**Caenorhabditis elegans gana-1 Alpha-galactosidase**

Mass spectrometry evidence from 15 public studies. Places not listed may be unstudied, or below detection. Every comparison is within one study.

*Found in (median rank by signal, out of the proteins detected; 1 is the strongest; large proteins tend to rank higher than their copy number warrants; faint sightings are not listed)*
young adult  rank 800 of 4900 (1 study)
whole organism  rank 1500 of 4800 (4 studies, 520 to 3500)
dauer larva  rank 1200 of 3100 (1 study)
whole animal  rank 2400 of 5000 (3 studies, 2000 to 3000)
larva  rank 2200 of 3300 (1 study)
whole body  rank 3200 of 5100 (3 studies, 320 to 3200)

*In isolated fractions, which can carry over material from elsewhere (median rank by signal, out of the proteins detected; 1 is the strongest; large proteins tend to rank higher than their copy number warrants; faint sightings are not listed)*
whole animal, polysomes  rank 400 of 2900 (1 study)

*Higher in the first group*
day 6 vs day 0, wild type, in insoluble protein aggregates from Caenorhabditis elegans: 3.6× (n=3)
added Sip1 vs no added chaperone, in insoluble fraction of lysate from non-synchronized hsp-17 deletion Caenorhabditis elegans heated at 37 °C: 2.4× (n=4)
adult day 12 vs adult day 2, both control RNAi, in whole adult Caenorhabditis elegans worms fed E. coli HT115: 1.8× (n=5)
metformin (100 mM) vs untreated, in wild-type worms, in whole wild-type Caenorhabditis elegans worms grown on E. coli: 1.5× (n=3)

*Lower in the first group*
L3 larvae (exiting dauer) vs dauer larvae, in whole daf-2(e1370) mutant Caenorhabditis elegans larvae: 3.5× (n=3)
added Hsp16.2 vs no added chaperone, in insoluble fraction of lysate from non-synchronized hsp-17 deletion Caenorhabditis elegans heated at 37 °C: 2.1× (n=4)
day 15 vs day 1 of adulthood, wild type, in whole adult C. elegans worms: 2.2× (n=4)

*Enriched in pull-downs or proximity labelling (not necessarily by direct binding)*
anti-Lys48-linked polyubiquitin IP vs anti-FLAG control IP, in immunoprecipitates from wild-type Caenorhabditis elegans at day 5 of adulthood: quantified only in K48 polyUb IP (n=3)